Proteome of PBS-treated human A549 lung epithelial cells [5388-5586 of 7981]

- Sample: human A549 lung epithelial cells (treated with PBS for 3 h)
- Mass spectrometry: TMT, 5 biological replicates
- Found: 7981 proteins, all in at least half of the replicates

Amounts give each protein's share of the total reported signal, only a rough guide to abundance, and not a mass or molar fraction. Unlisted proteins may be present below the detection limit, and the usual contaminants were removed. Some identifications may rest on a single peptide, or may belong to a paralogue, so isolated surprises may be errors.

5388. AN1-type zinc finger protein 1 (ZFAND1): 24 ppm
5389. Protein FAM241B (FAM241B): 24 ppm
5390. Golgin-45 (BLZF1): 24 ppm
5391. Corepressor interacting with RBPJ 1 (CIR1): 24 ppm
5392. Colorectal mutant cancer protein (MCC): 24 ppm
5393. EEF1A lysine methyltransferase 2 (EEF1AKMT2): 24 ppm
5394. A-kinase anchor protein 11 (AKAP11): 24 ppm
5395. Uncharacterized protein KIAA2013 (KIAA2013): 24 ppm
5396. Protein ARV1 (ARV1): 24 ppm
5397. A8MU38: 24 ppm
5398. Protein dpy-30 homolog (DPY30): 24 ppm
5399. Zinc finger and BTB domain-containing protein 7B (ZBTB7B): 24 ppm
5400. CDP-diacylglycerol--inositol 3-phosphatidyltransferase (CDIPT): 24 ppm
5401. hsa:23379: 24 ppm
5402. Metal transporter CNNM4 (CNNM4): 24 ppm
5403. Protein CBFA2T2 (CBFA2T2): 24 ppm
5404. SH2B adapter protein 1 (SH2B1): 24 ppm
5405. Pleckstrin homology domain-containing family G member 2 (PLEKHG2): 24 ppm
5406. Ras GTPase-activating protein nGAP (RASAL2): 24 ppm
5407. Uncharacterized protein KIAA0513 (KIAA0513): 24 ppm
5408. Centriolar and ciliogenesis-associated protein HYLS1 (HYLS1): 24 ppm
5409. Peptidyl-prolyl cis-trans isomerase FKBP1A (FKBP1A): 24 ppm
5410. Protein DENND6A (DENND6A): 24 ppm
5411. Butyrophilin subfamily 2 member A1 (BTN2A1): 24 ppm
5412. F-box/LRR-repeat protein 18 (FBXL18): 24 ppm
5413. Ras-related protein Rab-33B (RAB33B): 24 ppm
5414. D3YTD2: 24 ppm
5415. Ankyrin repeat and SOCS box protein 9 (ASB9): 24 ppm
5416. Sorting nexin-24 (SNX24): 24 ppm
5417. Histone H2A type 1-C (H2AC6): 24 ppm
5418. Phospholipid-transporting ATPase IH (ATP11A): 24 ppm
5419. Probable RNA-binding protein 23 (RBM23): 24 ppm
5420. Hepatocyte nuclear factor 1-beta (HNF1B): 24 ppm
5421. N-acylneuraminate-9-phosphatase (NANP): 23 ppm
5422. Oxysterol-binding protein-related protein 2 (OSBPL2): 23 ppm
5423. HLA class I histocompatibility antigen, A alpha chain (HLA-A): 23 ppm
5424. UBX domain-containing protein 2A (UBXN2A): 23 ppm
5425. Ras-related protein Rab-27A (RAB27A): 23 ppm
5426. A1L495: 23 ppm
5427. Lipoyl synthase, mitochondrial (LIAS): 23 ppm
5428. Ribonuclease P protein subunit p29 (POP4): 23 ppm
5429. Serine/threonine-protein kinase 11-interacting protein (STK11IP): 23 ppm
5430. La-related protein 6 (LARP6): 23 ppm
5431. Transcription termination factor 1 (TTF1): 23 ppm
5432. Beta-1-syntrophin (SNTB1): 23 ppm
5433. U11/U12 small nuclear ribonucleoprotein 48 kDa protein (SNRNP48): 23 ppm
5434. tRNA-uridine aminocarboxypropyltransferase 2 (DTWD2): 23 ppm
5435. Inositol polyphosphate-5-phosphatase A (INPP5A): 23 ppm
5436. E3 ubiquitin-protein ligase RNF185 (RNF185): 23 ppm
5437. Acetyl-coenzyme A synthetase 2-like, mitochondrial (ACSS1): 23 ppm
5438. Radical S-adenosyl methionine domain-containing protein 1, mitochondrial (RSAD1): 23 ppm
5439. Peroxisomal membrane protein 11B (PEX11B): 23 ppm
5440. Transmembrane and coiled-coil domain protein 3 (TMCC3): 23 ppm
5441. G kinase-anchoring protein 1 (GKAP1): 23 ppm
5442. Arylsulfatase B (ARSB): 23 ppm
5443. Cyclin-dependent kinase 8 (CDK8): 23 ppm
5444. Caspase-3 (CASP3): 23 ppm
5445. Transmembrane protein 11, mitochondrial (TMEM11): 23 ppm
5446. Solute carrier family 22 member 3 (SLC22A3): 23 ppm
5447. Cytochrome c oxidase assembly protein COX20, mitochondrial (COX20): 23 ppm
5448. 1-acyl-sn-glycerol-3-phosphate acyltransferase gamma (AGPAT3): 23 ppm
5449. DNA polymerase epsilon subunit 2 (POLE2): 23 ppm
5450. Semaphorin-4B (SEMA4B): 23 ppm
5451. Small ribosomal subunit protein mS37 (CHCHD1): 23 ppm
5452. Malonyl-CoA decarboxylase, mitochondrial (MLYCD): 23 ppm
5453. tRNA 2'-phosphotransferase 1 (TRPT1): 23 ppm
5454. Monoacylglycerol lipase ABHD6 (ABHD6): 23 ppm
5455. Serine/threonine-protein kinase tousled-like 1 (TLK1): 23 ppm
5456. Large ribosomal subunit protein uL23m (MRPL23): 23 ppm
5457. RING finger and CHY zinc finger domain-containing protein 1 (RCHY1): 23 ppm
5458. Myelin basic protein (MBP): 23 ppm
5459. Alpha-1,3-mannosyl-glycoprotein 4-beta-N-acetylglucosaminyltransferase B (MGAT4B): 23 ppm
5460. Protein SYS1 homolog (SYS1): 23 ppm
5461. Choline/ethanolamine transporter FLVCR1 (FLVCR1): 23 ppm
5462. E3 ubiquitin-protein ligase DTX3L (DTX3L): 23 ppm
5463. Torsin-4A (TOR4A): 23 ppm
5464. Protein RUFY3 (RUFY3): 23 ppm
5465. E3 ubiquitin-protein ligase MARCHF5 (MARCHF5): 23 ppm
5466. tRNA N(3)-cytidine methyltransferase METTL8, mitochondrial (METTL8): 23 ppm
5467. E3 ubiquitin-protein ligase UBR1 (UBR1): 23 ppm
5468. TBC domain-containing protein kinase-like protein (TBCK): 23 ppm
5469. Cysteine-rich motor neuron 1 protein (CRIM1): 23 ppm
5470. AP-1 complex subunit sigma-3 (AP1S3): 23 ppm
5471. Neuroepithelial cell-transforming gene 1 protein (NET1): 23 ppm
5472. CD99 antigen (CD99): 23 ppm
5473. Signal peptidase complex subunit 1 (SPCS1): 23 ppm
5474. Dolichyl-diphosphooligosaccharide--protein glycosyltransferase subunit DAD1 (DAD1): 23 ppm
5475. Mitochondrial import inner membrane translocase subunit Tim10 B (TIMM10B): 23 ppm
5476. Arf-GAP with GTPase, ANK repeat and PH domain-containing protein 3 (AGAP3): 23 ppm
5477. Guanine nucleotide-binding protein G(i) subunit alpha-3 (GNAI3): 23 ppm
5478. Ubiquitin thioesterase OTU1 (YOD1): 23 ppm
5479. Zinc finger protein 629 (ZNF629): 23 ppm
5480. Mitochondrial fission factor (MFF): 23 ppm
5481. Ras-related protein Rab-5B (RAB5B): 23 ppm
5482. Protein FAM76B (FAM76B): 23 ppm
5483. Protein fantom (RPGRIP1L): 23 ppm
5484. Leucine-rich repeat transmembrane protein FLRT3 (FLRT3): 23 ppm
5485. Dehydrogenase/reductase SDR family member 2, mitochondrial (DHRS2): 23 ppm
5486. Isochorismatase domain-containing protein 2 (ISOC2): 23 ppm
5487. Low-density lipoprotein receptor-related protein 8 (LRP8): 23 ppm
5488. Very-long-chain (3R)-3-hydroxyacyl-CoA dehydratase 2 (HACD2): 23 ppm
5489. Dimethyladenosine transferase 1, mitochondrial (TFB1M): 23 ppm
5490. GON-4-like protein (GON4L): 23 ppm
5491. Caspase-4 (CASP4): 23 ppm
5492. Hexokinase-2 (HK2): 23 ppm
5493. C9JHH8: 23 ppm
5494. Proton-transporting V-type ATPase complex assembly regulator TMEM9 (TMEM9): 23 ppm
5495. Thioredoxin-related transmembrane protein 4 (TMX4): 22 ppm
5496. Protein YIPF4 (YIPF4): 22 ppm
5497. Nicotinamide/nicotinic acid mononucleotide adenylyltransferase 1 (NMNAT1): 22 ppm
5498. Importin subunit alpha-4 (KPNA3): 22 ppm
5499. E3 ubiquitin-protein ligase rififylin (RFFL): 22 ppm
5500. Uracil phosphoribosyltransferase homolog (UPRT): 22 ppm
5501. Transcription initiation factor TFIID subunit 12 (TAF12): 22 ppm
5502. Ubiquitin-like protein ATG12 (ATG12): 22 ppm
5503. Phosphatidylinositol 5-phosphate 4-kinase type-2 beta (PIP4K2B): 22 ppm
5504. Protein MANBAL (MANBAL): 22 ppm
5505. Centrobin (CNTROB): 22 ppm
5506. Gem-associated protein 7 (GEMIN7): 22 ppm
5507. ATP synthase F(0) complex subunit C1, mitochondrial (ATP5MC1): 22 ppm
5508. CREB-regulated transcription coactivator 3 (CRTC3): 22 ppm
5509. Breakpoint cluster region protein (BCR): 22 ppm
5510. Uroplakin-1b (UPK1B): 22 ppm
5511. DNL-type zinc finger protein (DNLZ): 22 ppm
5512. hsa:115752: 22 ppm
5513. B2R640: 22 ppm
5514. Junctional cadherin 5-associated protein (JCAD): 22 ppm
5515. Testis-expressed protein 30 (TEX30): 22 ppm
5516. Amphoterin-induced protein 2 (AMIGO2): 22 ppm
5517. Mediator of RNA polymerase II transcription subunit 25 (MED25): 22 ppm
5518. A6NM90: 22 ppm
5519. Zinc finger protein 414 (ZNF414): 22 ppm
5520. B2R9H1: 22 ppm
5521. GPI ethanolamine phosphate transferase 2, catalytic subunit (PIGG): 22 ppm
5522. UBAP1-MVB12-associated (UMA)-domain containing protein 1 (UMAD1): 22 ppm
5523. Refilin-B (RFLNB): 22 ppm
5524. General transcription factor 3C polypeptide 6 (GTF3C6): 22 ppm
5525. Nuclease EXOG, mitochondrial (EXOG): 22 ppm
5526. Uridine-cytidine kinase-like 1 (UCKL1): 22 ppm
5527. AP-4 complex accessory subunit Tepsin (TEPSIN): 22 ppm
5528. U6 snRNA-associated Sm-like protein LSm5 (LSM5): 22 ppm
5529. INO80 complex subunit C (INO80C): 22 ppm
5530. Peroxisomal membrane protein PMP34 (SLC25A17): 22 ppm
5531. Protein ABHD15 (ABHD15): 22 ppm
5532. Tensin-2 (TNS2): 22 ppm
5533. Interferon regulatory factor 8 (IRF8): 22 ppm
5534. Rho GTPase-activating protein 10 (ARHGAP10): 22 ppm
5535. Zinc finger protein 516 (ZNF516): 22 ppm
5536. Male-specific lethal 1 homolog (MSL1): 22 ppm
5537. D3DQE1: 22 ppm
5538. Tyrosine-protein kinase Yes (YES1): 22 ppm
5539. Ras-related protein Rab-24 (RAB24): 22 ppm
5540. Decreased expression in renal and prostate cancer protein (DERPC): 22 ppm
5541. Structure-specific endonuclease subunit SLX4 (SLX4): 22 ppm
5542. FERM domain-containing protein 8 (FRMD8): 22 ppm
5543. Leucine zipper protein 4 (LUZP4): 22 ppm
5544. Zinc finger protein 511 (ZNF511): 22 ppm
5545. Alpha-1,3/1,6-mannosyltransferase ALG2 (ALG2): 22 ppm
5546. Mitochondrial fission process protein 1 (MTFP1): 22 ppm
5547. Guanine nucleotide-binding protein G(i) subunit alpha-1 (GNAI1): 22 ppm
5548. Leucine-rich repeat-containing protein 41 (LRRC41): 22 ppm
5549. Protein FAM83G (FAM83G): 22 ppm
5550. Anaphase-promoting complex subunit 16 (ANAPC16): 22 ppm
5551. Interferon-related developmental regulator 2 (IFRD2): 22 ppm
5552. AP-4 complex subunit epsilon-1 (AP4E1): 22 ppm
5553. Zinc finger protein 711 (ZNF711): 22 ppm
5554. Coiled-coil domain-containing protein 77 (CCDC77): 21 ppm
5555. TSC22 domain family protein 2 (TSC22D2): 21 ppm
5556. DNA excision repair protein ERCC-1 (ERCC1): 21 ppm
5557. Transmembrane protein 192 (TMEM192): 21 ppm
5558. Centrosomal protein of 152 kDa (CEP152): 21 ppm
5559. Uracil-DNA glycosylase (UNG): 21 ppm
5560. Mitochondrial ubiquitin ligase activator of NFKB 1 (MUL1): 21 ppm
5561. RNA-binding protein 41 (RBM41): 21 ppm
5562. F-box only protein 3 (FBXO3): 21 ppm
5563. DNA topoisomerase 3-alpha (TOP3A): 21 ppm
5564. Sialidase-1 (NEU1): 21 ppm
5565. Polypyrimidine tract-binding protein 2 (PTBP2): 21 ppm
5566. Mitofusin-1 (MFN1): 21 ppm
5567. Translation factor GUF1, mitochondrial (GUF1): 21 ppm
5568. Zinc finger protein OZF (ZNF146): 21 ppm
5569. DNA polymerase delta subunit 4 (POLD4): 21 ppm
5570. E3 ubiquitin-protein ligase ZNRF2 (ZNRF2): 21 ppm
5571. Uncharacterized protein C1orf122 (C1orf122): 21 ppm
5572. DNA repair protein RAD51 homolog 1 (RAD51): 21 ppm
5573. B3KQ91: 21 ppm
5574. Protein S100-P (S100P): 21 ppm
5575. Mesoderm induction early response protein 2 (MIER2): 21 ppm
5576. UDP-glucuronic acid decarboxylase 1 (UXS1): 21 ppm
5577. Male-enhanced antigen 1 (MEA1): 21 ppm
5578. Thioredoxin domain-containing protein 15 (TXNDC15): 21 ppm
5579. NADH dehydrogenase [ubiquinone] 1 beta subcomplex subunit 1 (NDUFB1): 21 ppm
5580. Flt3-interacting zinc finger protein 1 (FIZ1): 21 ppm
5581. E3 SUMO-protein ligase ZNF451 (ZNF451): 21 ppm
5582. Lipopolysaccharide-induced tumor necrosis factor-alpha factor (LITAF): 21 ppm
5583. Zinc finger protein 587B (ZNF587B): 21 ppm
5584. Cobalamin trafficking protein CblD (MMADHC): 21 ppm
5585. Hamartin (TSC1): 21 ppm
5586. Ubiquitin-conjugating enzyme E2 J1 (UBE2J1): 21 ppm